Title: DG 14:1_22:4

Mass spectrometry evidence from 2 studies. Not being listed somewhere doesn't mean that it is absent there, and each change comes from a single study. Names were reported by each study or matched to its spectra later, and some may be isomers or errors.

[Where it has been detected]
- liver (Mus musculus) [1 study]
- liver tumor (Mus musculus) [1 study]

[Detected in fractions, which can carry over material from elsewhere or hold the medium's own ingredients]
- SH-SY5Y cells, endolysosomes (Homo sapiens) [1 study]